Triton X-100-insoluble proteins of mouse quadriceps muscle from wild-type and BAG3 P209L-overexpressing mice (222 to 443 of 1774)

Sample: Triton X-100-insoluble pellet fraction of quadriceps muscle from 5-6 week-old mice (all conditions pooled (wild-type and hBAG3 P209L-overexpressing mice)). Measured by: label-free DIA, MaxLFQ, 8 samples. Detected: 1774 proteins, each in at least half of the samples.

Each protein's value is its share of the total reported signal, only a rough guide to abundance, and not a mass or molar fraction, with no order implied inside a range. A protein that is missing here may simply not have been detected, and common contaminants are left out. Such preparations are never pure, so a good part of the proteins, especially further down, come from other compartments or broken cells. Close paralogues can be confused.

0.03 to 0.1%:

| Gene name | Annotated in |
| --- | --- |
| Acaa2 | mitochondrion |
| Ank1 | cytoplasm and cytoskeleton |
| Anxa2 | secreted and extracellular space |
| Anxa6 | cytoplasm and melanosome |
| Aqp1 | cell membrane |
| Asph | endoplasmic reticulum and sarcoplasmic reticulum membrane |
| Atp1a2 | membrane and cell membrane |
| Atp5me | mitochondrion |
| Bin1 | nucleus and cytoplasm |
| Ca3 | cytoplasm |
| Camk2g | sarcoplasmic reticulum membrane |
| Cav1 | Golgi and cell membrane |
| Cfl2 | nucleus and cytoplasm |
| Ckmt2 | mitochondrion |
| Cltc | cytoplasmic vesicle membrane and membrane |
| Col15a1 | secreted and extracellular space |
| Coq8a | mitochondrion |
| Cyc1 | mitochondrion |
| Ddx3y/Ddx3x | cytoplasm and nucleus |
| Decr1 | mitochondrion |
| Dlst | mitochondrion and nucleus |
| Dmd | cell membrane and sarcolemma |
| Dnajc11 | mitochondrion |
| Dst | cytoplasm and cytoskeleton |
| E0CYV9 |  |
| Eef2 | cytoplasm and nucleus |
| Fbn1 | secreted and extracellular space |
| Got1 | cytoplasm |
| Got2 | mitochondrion and cell membrane |
| Gpi | cytoplasm and secreted |
| Gsn | cytoplasm and cytoskeleton |
| H1-5 | nucleus and chromosome |
| Hhatl | endoplasmic reticulum |
| Hnrnpa2b1 | nucleus and nucleoplasm |
| Hnrnpa3 | nucleus |
| Idh3b |  |
| Lamb1 | secreted and extracellular space |
| Lamb2 | secreted and extracellular space |
| Lmnb1 | nucleus |
| Mb | cytoplasm and sarcoplasm |
| Mbp | myelin membrane and cytoplasm |
| Mdh1 | cytoplasm and cytosol |
| Myl2 | cytoplasm and myofibril |
| Myl4 |  |
| Myo1c | cytoplasm and nucleus |
| Myoz2 | cytoplasm and myofibril |
| Mypn | cytoplasm and nucleus |
| Ndufa10 | mitochondrion |
| Ndufb10 | mitochondrion |
| Ndufb11 | mitochondrion |
| Ndufb8 | mitochondrion |
| Ndufb9 | mitochondrion |
| Ndufs1 | mitochondrion |
| Ndufs8 | mitochondrion |
| Nexn | cytoplasm and cytoskeleton |
| Nid1 | secreted and extracellular space |
| Nipsnap2 | mitochondrion and cytoplasm |
| Park7 | cell membrane and cytoplasm |
| Perm1 | cytoplasm and nucleus |
| Pgm5 | cell junction and adherens junction |
| Phb2 | mitochondrion and cytoplasm |
| Phka1 | cell membrane |
| Phkb | cell membrane |
| Ppp1cb | cytoplasm and nucleus |
| Psmb3 | cytoplasm and nucleus |
| Psmb4 | cytoplasm and nucleus |
| Psmb5 | cytoplasm and nucleus |
| Psmb6 | cytoplasm and nucleus |
| Psmc6 | cytoplasm and nucleus |
| Pura | nucleus |
| Rpl10a | cytoplasm |
| Rpl12 | cytoplasm |
| Rpl15 | cytoplasm |
| Rpl18 | cytoplasm and cytosol |
| Rpl18a | cytoplasm |
| Rpl21 | cytoplasm and cytosol |
| Rpl23a | cytoplasm and nucleus |
| Rpl24 | cytoplasm |
| Rpl27 | cytoplasm and cytosol |
| Rpl31 | cytoplasm |
| Rpl34 | cytoplasm and cytosol |
| Rpl35 | cytoplasm |
| Rpl4 | cytoplasm |
| Rpl9 | cytoplasm |
| Rps13 | cytoplasm and nucleus |
| Rps14 | cytoplasm and nucleus |
| Rps15 | cytoplasm |
| Rps16 | cytoplasm and nucleus |
| Rps18 | cytoplasm |
| Rps7 | cytoplasm and cytoskeleton |
| Sdhb | mitochondrion |
| Sucla2 | mitochondrion |
| Tecr | endoplasmic reticulum |
| Tnxb |  |
| Uqcr10 | mitochondrion |
| Uqcrc1 | mitochondrion |
| Uqcrc2 | mitochondrion |
| Uqcrfs1 | mitochondrion |
| Vapa | endoplasmic reticulum and cell membrane |
| Vapb | endoplasmic reticulum |
| Vdac2 | mitochondrion and membrane |

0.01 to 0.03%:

| Gene | Annotated in |
| --- | --- |
| Abra | cytoplasm and myofibril |
| Acadl | mitochondrion |
| Acadm | mitochondrion |
| Acadvl | mitochondrion |
| Acsl1 | mitochondrion and peroxisome |
| Actr1a/Actr1b | cytoplasm and cytoskeleton |
| Arf4/Arf5 | Golgi and membrane |
| Asb2 | cytoplasm and cytoskeleton |
| Atp5f1d | mitochondrion |
| Atp5mg | mitochondrion |
| Atp5mk | mitochondrion |
| Bag2 |  |
| Banf1 | nucleus and chromosome |
| Cacna1s | cell membrane and sarcolemma |
| Cap2 | cell membrane |
| Capza1 | cytoplasm and cytoskeleton |
| Cavin1 | membrane and caveola |
| Chd9 | cytoplasm and nucleus |
| Cilp2 | secreted and extracellular space |
| Cmya5 | nucleus and cytoplasm |
| Col4a2 | secreted and extracellular space |
| Col5a1 | secreted and extracellular space |
| Cpt1b | mitochondrion |
| Cul1 |  |
| Ddx39b | nucleus and cytoplasm |
| Dld | mitochondrion and nucleus |
| Dnaja2 | membrane |
| Dnaja3 | mitochondrion and cytoplasm |
| Dnajb4 | cytoplasm and cell membrane |
| Dync1h1 | cytoplasm and cytoskeleton |
| Eef1d | nucleus |
| Ehd2 | cell membrane and membrane |
| Eif4a2/Eif4a1 |  |
| Eprs1 | cytoplasm and cytosol |
| Erlin2 | endoplasmic reticulum |
| Etfa | mitochondrion |
| Fabp3 | cytoplasm |
| Fhl1 | cytoplasm and nucleus |
| Flnb | cytoplasm and cell cortex |
| Fsd2 | nucleus and sarcoplasmic reticulum |
| Fxr1 | cytoplasm and cytoplasmic ribonucleoprotein granule |
| Gatd3 | mitochondrion |
| Glud1 | mitochondrion and endoplasmic reticulum |
| Gpd1 | cytoplasm |
| Gstp1/Gstp2 | cytoplasm and mitochondrion |
| H2ac21 | nucleus and chromosome |
| Hspa5 | endoplasmic reticulum and melanosome |
| Hspa9 | mitochondrion and nucleus |
| Idh3g | mitochondrion |
| Jph2 | cell membrane and sarcoplasmic reticulum membrane |
| Jsrp1 | sarcoplasmic reticulum membrane and endoplasmic reticulum |
| Kpna3 | cytoplasm and nucleus |
| Lgals1 | secreted and extracellular space |
| Limch1 | cytoplasm and cytoskeleton |
| Lmod3 | cytoplasm and myofibril |
| Lrpprc | mitochondrion and nucleus |
| Mcpt4 |  |
| Micos13 | mitochondrion |
| Mpc2 | mitochondrion |
| Mtatp8 | mitochondrion |
| Mtch2 | mitochondrion |
| Mylk2 | cytoplasm |
| Myo18a | Golgi and cytoplasm |
| Naca | cytoplasm and nucleus |
| Ndrg2 | cytoplasm and perinuclear region |
| Ndufa12 | mitochondrion |
| Ndufa8 | mitochondrion |
| Ndufa9 | mitochondrion |
| Ndufb4 | mitochondrion |
| Nefl | cell projection and axon |
| Nes |  |
| Nid2 | secreted and extracellular space |
| Nrap |  |
| Ogdh | mitochondrion and nucleus |
| Pacsin3 | cytoplasm and cell membrane |
| Palld | cytoplasm and cytoskeleton |
| Pdk4 | mitochondrion |
| Pfn1 | cytoplasm and cytoskeleton |
| Phb1 | mitochondrion and nucleus |
| Prdx1 | cytoplasm |
| Psma1 | cytoplasm and nucleus |
| Psma4 | cytoplasm and nucleus |
| Psmb1 | cytoplasm and nucleus |
| Psmb2 | cytoplasm and nucleus |
| Psmb7 | cytoplasm and nucleus |
| Psmc3 | cytoplasm and nucleus |
| Psmd3 |  |
| Psmd7 |  |
| Rpl23 | cytoplasm |
| Rpl32 | cytoplasm |
| Rpl35a | cytoplasm |
| Rpl5 | cytoplasm and nucleus |
| Rplp0 | nucleus and cytoplasm |
| Rplp2 |  |
| Rps10 | cytoplasm and nucleus |
| Serpina1d | secreted |
| Serpinh1 | endoplasmic reticulum |
| Sgcb | cell membrane and sarcolemma |
| Sgcg | cell membrane and sarcolemma |
| Sptan1 | cytoplasm and cytoskeleton |
| Sptb | cytoplasm and cytoskeleton |
| Sptbn1 | cytoplasm and cytoskeleton |
| Stbd1 | preautophagosomal structure membrane and endoplasmic reticulum |
| Suclg1 | mitochondrion |
| Svil | cell membrane and cytoplasm |
| Tgfbi | secreted and extracellular space |
| Thbs4 | endoplasmic reticulum and sarcoplasmic reticulum |
| Tnc | secreted and extracellular space |
| Tnni1 |  |
| Trdn | sarcoplasmic reticulum membrane |
| Tubb2a/Tubb2b | cytoplasm and cytoskeleton |
| Tubb5 | cytoplasm and cytoskeleton |
| Tubb6 | cytoplasm and cytoskeleton |
| Tufm | mitochondrion |
| Ugp2 | cytoplasm |
| Unc45b | cytoplasm and myofibril |
| Vcl | cell membrane and cell junction |
| Ybx1/Ybx3 | cytoplasm and nucleus |
| Ybx3 | cytoplasm and nucleus |
| Ywhae | nucleus and cytoplasm |
| Ywhag | cytoplasm and cytosol |